**Equus caballus SNRPF, Sm protein F**

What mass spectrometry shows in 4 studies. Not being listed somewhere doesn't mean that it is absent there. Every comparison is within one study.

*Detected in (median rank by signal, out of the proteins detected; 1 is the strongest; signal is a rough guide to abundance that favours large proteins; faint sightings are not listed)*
- articular cartilage: no. 1300 of 3000 (1 study)
- myofibroblasts: no. 1800 of 3200 (1 study)
- superficial digital flexor tendon: no. 2300 of 4600 (1 study)
- deep digital flexor tendon: no. 2400 of 3900 (1 study)
- common digital extensor tendon: no. 2500 of 3800 (1 study)
- left ventricle: no. 2700 of 4500 (1 study)
- right ventricle: no. 2900 of 4600 (1 study)
- right atrium: no. 3000 of 4800 (1 study)